# MRI1 – Methylthioribose-1-phosphate isomerase, Saccharomyces cerevisiae [Q06489]

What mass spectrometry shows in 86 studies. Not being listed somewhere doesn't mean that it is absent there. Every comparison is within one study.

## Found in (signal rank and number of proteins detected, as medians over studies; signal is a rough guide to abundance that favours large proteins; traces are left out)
- cultured cells  #870 of 3000 (82 studies, middle half 690 to 1100)
- colonies  #1300 of 2500 (1 study)

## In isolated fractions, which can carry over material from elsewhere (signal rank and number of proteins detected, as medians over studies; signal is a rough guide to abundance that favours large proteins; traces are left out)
- cultured cells, cytosol  #480 of 2600 (1 study)
- cultured cells, soluble fraction  #560 of 2700 (2 studies, 480 to 650)
- cultured cells, insoluble fraction  #820 of 3300 (1 study)
- cultured cells, chromatin  #1100 of 4000 (1 study)

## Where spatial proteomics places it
- cytosol  yeast cells

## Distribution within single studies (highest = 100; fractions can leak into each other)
- fractions of cultured cells: whole 100, crude membranes 14, carbonate-washed membranes 9, ER membranes, Rtn1 immunoisolation 5
- fractions of cultured cells: cytosol 100, 3,000 g pellet 24, 1,000 g pellet 22, 12,000 g pellet 21, down to 78,000 g pellet 2

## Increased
- 42 °C for 60 min vs 25 °C, Hsf1-depleted Msn2/4-deleted cells, in Saccharomyces cerevisiae cells: 2.1-fold (n=3)
- desiccated and rehydrated soluble fraction vs total lysate, in clarified lysate of Saccharomyces cerevisiae BY4742 cells from log-phase culture: 1.6-fold (n=3)

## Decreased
- 0.45 mM H2O2 (15 min) vs untreated, monosome fraction, in sucrose gradient fractions of formaldehyde-crosslinked cytoplasmic extracts from Saccharomyces cerevisiae BY4741 cells: 2.1-fold (n=4)
- ethanol vs glucose as carbon source, wild type, in Saccharomyces cerevisiae cells: 1.6-fold (n=4)

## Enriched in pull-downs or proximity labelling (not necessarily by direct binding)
- Stm1 deltaIDR pull-down vs GFP control pull-down, in anti-c-Myc pull-downs from Saccharomyces cerevisiae cells treated with cycloheximide: quantified only in Stm1 deltaIDR (n=3)

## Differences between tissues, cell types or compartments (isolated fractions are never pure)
- Elo3-isolated ER membranes vs whole cell lysate, in Saccharomyces cerevisiae cells expressing Elo3 bait grown in SCD complete medium: 4.1-fold lower (n=3)
- Rtn1-isolated ER membranes vs whole cell lysate, in Saccharomyces cerevisiae cells expressing Rtn1 bait grown in SCD complete medium: 4.7-fold lower (n=3)

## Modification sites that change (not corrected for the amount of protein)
- S214 phosphorylation (Q06489): nitrogen starvation vs exponential growth, wild type, in Saccharomyces cerevisiae wild-type cells grown in synthetic dextrose complete medium: 2.7-fold higher (n=6)